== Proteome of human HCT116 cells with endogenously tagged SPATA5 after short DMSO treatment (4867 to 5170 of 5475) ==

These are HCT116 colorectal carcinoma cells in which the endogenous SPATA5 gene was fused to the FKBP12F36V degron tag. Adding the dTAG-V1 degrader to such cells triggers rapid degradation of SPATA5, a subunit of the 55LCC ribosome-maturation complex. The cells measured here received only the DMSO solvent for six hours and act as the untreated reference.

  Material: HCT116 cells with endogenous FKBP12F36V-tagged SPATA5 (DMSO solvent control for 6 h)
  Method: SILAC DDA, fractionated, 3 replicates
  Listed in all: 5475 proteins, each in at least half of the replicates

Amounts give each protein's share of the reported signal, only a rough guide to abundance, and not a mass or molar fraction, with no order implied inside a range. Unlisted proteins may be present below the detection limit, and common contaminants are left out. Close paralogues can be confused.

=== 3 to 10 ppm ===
gene,protein
AAGAB,Alpha- and gamma-adaptin-binding protein p34
ABCC5,ATP-binding cassette sub-family C member 5
ABL1,Tyrosine-protein kinase ABL1
ACAA2,"3-ketoacyl-CoA thiolase, mitochondrial"
ADARB1,Double-stranded RNA-specific editase 1
ALAD,Delta-aminolevulinic acid dehydratase
ANAPC5,Anaphase-promoting complex subunit 5
ANGEL1,Protein angel homolog 1
ANKRD13A,Ankyrin repeat domain-containing protein 13A
ANKRD46,Ankyrin repeat domain-containing protein 46
ANO1,Anoctamin-1
AP2S1,AP-2 complex subunit sigma
AP4E1,AP-4 complex subunit epsilon-1
APLP2,Amyloid beta precursor like protein 2
ARAP3,"Arf-GAP with Rho-GAP domain, ANK repeat and PH domain-containing protein 3"
AREG,Amphiregulin
ARHGAP5,Rho GTPase-activating protein 5
ARK2N,Protein ARK2N
ARL6IP4,ADP-ribosylation factor-like protein 6-interacting protein 4
ARRB2,Beta-arrestin-2
ATG13,Autophagy-related protein 13
ATP7A,Copper-transporting ATPase 1
ATXN7L3B,Ataxin-7-like protein 3B
AXL,Tyrosine-protein kinase receptor UFO
BCAP29,B-cell receptor-associated protein 29
BLOC1S4,Biogenesis of lysosome-related organelles complex 1 subunit 4
BLTP2,Bridge-like lipid transfer protein family member 2
BORCS5,BLOC-1-related complex subunit 5
BSPRY,B box and SPRY domain-containing protein
CADM4,Cell adhesion molecule 4
CASP9,Caspase-9
CBX6,Chromobox protein homolog 6
CCDC127,Coiled-coil domain-containing protein 127
CCDC71L,Coiled-coil domain-containing protein 71L
CCDC97,Coiled-coil domain-containing protein 97
CD99,CD99 antigen
CDCA5,Sororin
CDK8,Cyclin-dependent kinase 8
CDS1,Phosphatidate cytidylyltransferase 1
CENPF,Centromere protein F
CEP250,Centrosome-associated protein CEP250
CEP97,Centrosomal protein of 97 kDa
CHEK1,Serine/threonine-protein kinase Chk1
CHID1,Chitinase domain-containing protein 1
CHPF,Chondroitin sulfate synthase 2
CISD3,"CDGSH iron-sulfur domain-containing protein 3, mitochondrial"
CLDND1,Claudin domain-containing protein 1
CLN6,Ceroid-lipofuscinosis neuronal protein 6
CNOT6,CCR4-NOT transcription complex subunit 6
COA1,Cytochrome c oxidase assembly factor 1 homolog
CRACR2A,EF-hand calcium-binding domain-containing protein 4B
CTDSPL,CTD small phosphatase-like protein
CYBC1,Cytochrome b-245 chaperone 1
CYP4F12,Cytochrome P450 4F12
CYTH1,Cytohesin-1
DCAF10,DDB1- and CUL4-associated factor 10
DCUN1D3,DCN1-like protein 3
DHRS11,Dehydrogenase/reductase SDR family member 11
DHRS2,"Dehydrogenase/reductase SDR family member 2, mitochondrial"
DLG5,Disks large homolog 5
DLGAP5,Disks large-associated protein 5
DMAC1,Distal membrane-arm assembly complex protein 1
DTNBP1,Dysbindin
DTWD1,tRNA-uridine aminocarboxypropyltransferase 1
DUSP4,Dual specificity protein phosphatase 4
ELF3,ETS-related transcription factor Elf-3
ELP5,Elongator complex protein 5
EMC6,ER membrane protein complex subunit 6
EPDR1,Mammalian ependymin-related protein 1
ERCC4,DNA repair endonuclease XPF
ERICH1,Glutamate-rich protein 1
ESRRA,Steroid hormone receptor ERR1
EXT2,Exostosin-2
FA2H,Fatty acid 2-hydroxylase
FAH,Fumarylacetoacetase
FAM168A,Protein FAM168A
FAM20B,Glycosaminoglycan xylosylkinase
FBLN1,Fibulin-1
FBXO28,F-box only protein 28
FMNL2,Formin-like protein 2
FNBP1,Formin-binding protein 1
FNTB,Protein farnesyltransferase subunit beta
GALNT1,Polypeptide N-acetylgalactosaminyltransferase 1
GALNT3,Polypeptide N-acetylgalactosaminyltransferase 3
GCHFR,GTP cyclohydrolase 1 feedback regulatory protein
GEMIN2,Gem-associated protein 2
GEMIN6,Gem-associated protein 6
GFER,FAD-linked sulfhydryl oxidase ALR
GGA2,ADP-ribosylation factor-binding protein GGA2
GMEB1,Glucocorticoid modulatory element-binding protein 1
GOLIM4,Golgi integral membrane protein 4
GON4L,GON-4-like protein
GPBP1L1,Vasculin-like protein 1
GPRC5C,G-protein coupled receptor family C group 5 member C
GPRIN1,G protein-regulated inducer of neurite outgrowth 1
GRTP1,Growth hormone-regulated TBC protein 1
GTF2A1,Transcription initiation factor IIA subunit 1
HAX1,HCLS1-associated protein X-1
HECTD3,E3 ubiquitin-protein ligase HECTD3
HIRIP3,HIRA-interacting protein 3
HPS5,BLOC-2 complex member HPS5
HSPB8,Heat shock protein beta-8
HSPE1-MOB4,"10 kDa heat shock protein, mitochondrial"
IAH1,Isoamyl acetate-hydrolyzing esterase 1 homolog
IFI35,Interferon-induced 35 kDa protein
IFIT5,Interferon-induced protein with tetratricopeptide repeats 5
IFT20,Intraflagellar transport protein 20 homolog
IFT25,Intraflagellar transport protein 25 homolog
INO80,Chromatin-remodeling ATPase INO80
INPP5K,Inositol polyphosphate 5-phosphatase K
IPO13,Importin-13
IRX4,Iroquois-class homeodomain protein IRX-4
ISCA1,"Iron-sulfur cluster assembly 1 homolog, mitochondrial"
ITPRIP,"Inositol 1,4,5-trisphosphate receptor-interacting protein"
ITSN1,Intersectin-1
JPH1,Junctophilin-1
KAT6A,Histone acetyltransferase KAT6A
KATNA1,Katanin p60 ATPase-containing subunit A1
KCTD5,BTB/POZ domain-containing protein KCTD5
KIAA1143,Uncharacterized protein KIAA1143
KIF14,Kinesin-like protein KIF14
KIF5C,Kinesin heavy chain isoform 5C
LAMA3,Laminin subunit alpha-3
LAMB1,Laminin subunit beta-1
LPGAT1,Acyl-CoA:lysophosphatidylglycerol acyltransferase 1
LRRC8C,Volume-regulated anion channel subunit LRRC8C
LYSMD2,LysM and putative peptidoglycan-binding domain-containing protein 2
MANBA,Beta-mannosidase
MAP3K20,Mitogen-activated protein kinase kinase kinase 20
MAPRE2,Microtubule-associated protein RP/EB family member 2
MBD1,Methyl-CpG-binding domain protein 1
MED22,Mediator of RNA polymerase II transcription subunit 22
MED31,Mediator of RNA polymerase II transcription subunit 31
MEF2D,Myocyte-specific enhancer factor 2D
MEN1,Menin
METTL17,"Ribosome assembly protein METTL17, mitochondrial"
METTL8,"tRNA N(3)-cytidine methyltransferase METTL8, mitochondrial"
MFGE8,Lactadherin
MGRN1,E3 ubiquitin-protein ligase MGRN1
MMAA,"Methylmalonic aciduria type A protein, mitochondrial"
MMP15,Matrix metalloproteinase-15
MRM2,"rRNA methyltransferase 2, mitochondrial"
MRTFA,Myocardin-related transcription factor A
MSI1,RNA-binding protein Musashi homolog 1
MSRA,Mitochondrial peptide methionine sulfoxide reductase
MSRB2,"Methionine-R-sulfoxide reductase B2, mitochondrial"
MT-ND2,NADH-ubiquinone oxidoreductase chain 2
MTF2,Metal-response element-binding transcription factor 2
MTFR1,Mitochondrial fission regulator 1
MYH13,Myosin-13
NAA38,"N-alpha-acetyltransferase 38, NatC auxiliary subunit"
NAA40,N-alpha-acetyltransferase 40
NBN,Nibrin
NEBL,Nebulette
NECTIN3,Nectin-3
NEIL2,Endonuclease 8-like 2
NFIX,Nuclear factor 1 X-type
NKIRAS1,NF-kappa-B inhibitor-interacting Ras-like protein 1
NLRX1,NLR family member X1
NOTCH3,Neurogenic locus notch homolog protein 3
NRBF2,Nuclear receptor-binding factor 2
NRGN,Neurogranin
NSL1,Kinetochore-associated protein NSL1 homolog
ORC5,Origin recognition complex subunit 5
OSBPL2,Oxysterol-binding protein-related protein 2
OTUD7B,OTU domain-containing protein 7B
OTULIN,Ubiquitin thioesterase otulin
PACS2,Phosphofurin acidic cluster sorting protein 2
PARG,Poly(ADP-ribose) glycohydrolase
PARL,"Presenilin-associated rhomboid-like protein, mitochondrial"
PEX12,Peroxisome assembly protein 12
PEX16,Peroxisomal membrane protein PEX16
PGGHG,Protein-glucosylgalactosylhydroxylysine glucosidase
PGS1,"CDP-diacylglycerol--glycerol-3-phosphate 3-phosphatidyltransferase, mitochondrial"
PHC1,Polyhomeotic-like protein 1
PHF12,PHD finger protein 12
PHKB,Phosphorylase b kinase regulatory subunit beta
PI4KB,Phosphatidylinositol 4-kinase beta
PIAS1,E3 SUMO-protein ligase PIAS1
PIK3AP1,Phosphoinositide 3-kinase adapter protein 1
PIK3CB,"Phosphatidylinositol 4,5-bisphosphate 3-kinase catalytic subunit beta isoform"
PIP4K2B,Phosphatidylinositol 5-phosphate 4-kinase type-2 beta
PKN3,Serine/threonine-protein kinase N3
PLAGL2/PLAG1,Zinc finger protein PLAGL2
PLAU,Urokinase-type plasminogen activator
PLEK2,Pleckstrin-2
PLEKHF1,Pleckstrin homology domain-containing family F member 1
PNKD,Probable thioesterase PNKD
POLD3,DNA polymerase delta subunit 3
PPP1R11,E3 ubiquitin-protein ligase PPP1R11
PPP3CB,Serine/threonine-protein phosphatase 2B catalytic subunit beta isoform
PPP4R3B,Serine/threonine-protein phosphatase 4 regulatory subunit 3B
PRF1,Perforin-1
PRKCI,Protein kinase C iota type
PTPDC1,Protein tyrosine phosphatase domain-containing protein 1
PWWP2A,PWWP domain-containing protein 2A
RAB27B,Ras-related protein Rab-27B
RABAC1,Prenylated Rab acceptor protein 1
RABGEF1,Rab5 GDP/GTP exchange factor
RAD1,Cell cycle checkpoint protein RAD1
RB1CC1,RB1-inducible coiled-coil protein 1
RBM4B,RNA-binding protein 4B
RBMS1,"RNA-binding motif, single-stranded-interacting protein 1"
RELL1,RELT-like protein 1
RFX5,DNA-binding protein RFX5
RINL,Ras and Rab interactor-like protein
RNPC3,RNA-binding region-containing protein 3
RP9,Retinitis pigmentosa 9 protein
RSBN1,Lysine-specific demethylase 9
RUNX1,Runt-related transcription factor 1
SAP30,Histone deacetylase complex subunit SAP30
SDHAF2,"Succinate dehydrogenase assembly factor 2, mitochondrial"
SEPTIN4,Septin-4
SETDB1,Histone-lysine N-methyltransferase SETDB1
SGPP1,Sphingosine-1-phosphate phosphatase 1
SH3RF1,E3 ubiquitin-protein ligase SH3RF1
SHFL,Shiftless antiviral inhibitor of ribosomal frameshifting protein
SKA3,Spindle and kinetochore-associated protein 3
SKI,Ski oncogene
SLC1A3,Excitatory amino acid transporter 1
SLC25A15,Mitochondrial ornithine transporter 1
SLC30A6,Zinc transporter 6
SLC39A11,Zinc transporter ZIP11
SLC9A6,Sodium/hydrogen exchanger 6
SMAP2,Stromal membrane-associated protein 2
SNUPN,Snurportin-1
SPAG5,Sperm-associated antigen 5
SPATA20,Spermatogenesis-associated protein 20
SPPL2A,Signal peptide peptidase-like 2A
SSNA1,Microtubule nucleation factor SSNA1
STK11IP,Serine/threonine-protein kinase 11-interacting protein
SUDS3,Sin3 histone deacetylase corepressor complex component SDS3
SYTL4,Synaptotagmin-like protein 4
SYVN1,E3 ubiquitin-protein ligase synoviolin
TADA3,Transcriptional adapter 3
TAF8,Transcription initiation factor TFIID subunit 8
TBC1D1,TBC1 domain family member 1
TCEAL4,Transcription elongation factor A protein-like 4
TDRKH,Tudor and KH domain-containing protein
TEFM,"Transcription elongation factor, mitochondrial"
TESC,Calcineurin B homologous protein 3
TIMP1,Metalloproteinase inhibitor 1
TMED3,Transmembrane emp24 domain-containing protein 3
TMEM132A,Transmembrane protein 132A
TMEM161B,Transmembrane protein 161B
TMEM192,Transmembrane protein 192
TMEM259,Membralin
TMEM41A,Transmembrane protein 41A
TMEM68,DGAT1/2-independent enzyme synthesizing storage lipids
TMEM9,Proton-transporting V-type ATPase complex assembly regulator TMEM9
TNFAIP8,Tumor necrosis factor alpha-induced protein 8
TNFRSF10D,Tumor necrosis factor receptor superfamily member 10D
TPRKB,EKC/KEOPS complex subunit TPRKB
TRAPPC11,Trafficking protein particle complex subunit 11
TRIB1,Tribbles homolog 1
TSC22D4,TSC22 domain family protein 4
TTC14,Tetratricopeptide repeat protein 14
TTPAL,Alpha-tocopherol transfer protein-like
TXNDC15,Thioredoxin domain-containing protein 15
UBAP1,Ubiquitin-associated protein 1
UBE2J1,Ubiquitin-conjugating enzyme E2 J1
UBIAD1,UbiA prenyltransferase domain-containing protein 1
ULBP2/RAET1G,UL16-binding protein 2
URM1,Ubiquitin-related modifier 1
USE1,Vesicle transport protein USE1
VEZF1,Vascular endothelial zinc finger 1
VPS41,Vacuolar protein sorting-associated protein 41 homolog
WDR73,Integrator complex assembly factor WDR73
WDR83,WD repeat domain-containing protein 83
WRAP53,Telomerase Cajal body protein 1
ZBTB11,Zinc finger and BTB domain-containing protein 11
ZC3H8,Zinc finger CCCH domain-containing protein 8
ZFAND5,AN1-type zinc finger protein 5
ZHX1,Zinc fingers and homeoboxes protein 1
ZHX2,Zinc fingers and homeoboxes protein 2
ZMYM3,Zinc finger MYM-type protein 3
ZNF195,Zinc finger protein 195
ZNF428,Zinc finger protein 428
ZNF579,Zinc finger protein 579
ZNF595,Zinc finger protein 595
ZSCAN26,Zinc finger and SCAN domain-containing protein 26
ZZEF1,Zinc finger ZZ-type and EF-hand domain-containing protein 1

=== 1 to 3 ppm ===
gene name,name
ABAT,"4-aminobutyrate aminotransferase, mitochondrial"
AGPAT2,1-acyl-sn-glycerol-3-phosphate acyltransferase beta
ANKRD54,Ankyrin repeat domain-containing protein 54
CCNE1,G1/S-specific cyclin-E1
CDC42EP1,Cdc42 effector protein 1
CHTF8,Chromosome transmission fidelity protein 8 homolog
CNTNAP1,Contactin-associated protein 1
COMTD1,Catechol O-methyltransferase domain-containing protein 1
DDX12P/DDX11L8/DDX11,Putative ATP-dependent DNA helicase DDX12
DMAC2,Distal membrane-arm assembly complex protein 2
HLA-E,"HLA class I histocompatibility antigen, alpha chain E"
ITGA7,Integrin alpha-7
MALSU1,Mitochondrial assembly of ribosomal large subunit protein 1
MTRR,Methionine synthase reductase
NT5C3B,7-methylguanosine phosphate-specific 5'-nucleotidase
OCC1,Overexpressed in colon carcinoma 1 protein
OMA1,"Metalloendopeptidase OMA1, mitochondrial"
PSMC3IP,Homologous-pairing protein 2 homolog
SLC25A29,Mitochondrial basic amino acids transporter
SYNE3,Nesprin-3
UNC13B,Protein unc-13 homolog B
ZNF131,Zinc finger protein 131